SNAP91 (Clathrin coat assembly protein AP180), Macaca mulatta

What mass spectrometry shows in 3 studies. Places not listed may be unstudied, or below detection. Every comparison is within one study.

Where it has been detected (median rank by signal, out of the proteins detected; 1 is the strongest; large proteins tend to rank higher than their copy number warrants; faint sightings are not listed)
- frontal pole; rank 170 of 6000 (1 study)
- supramarginal gyrus; rank 180 of 6200 (1 study)
- superior temporal gyrus; rank 190 of 6000 (1 study)
- dorsolateral prefrontal cortex; rank 86 of 1100 (1 study)
- hippocampus; rank 230 of 5800 (1 study)
- primary visual cortex; rank 110 of 1200 (1 study)
- entorhinal cortex; rank 130 of 1300 (1 study)
- hypothalamus; rank 400 of 6100 (1 study)
- pituitary gland; rank 2100 of 7200 (1 study)
- adrenal gland; rank 2600 of 7100 (1 study)
- ovary; rank 2200 of 4400 (1 study)

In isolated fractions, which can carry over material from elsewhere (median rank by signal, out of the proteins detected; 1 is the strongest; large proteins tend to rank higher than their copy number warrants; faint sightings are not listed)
- prefrontal cortex, heat-stable fraction; rank 160 of 1200 (1 study)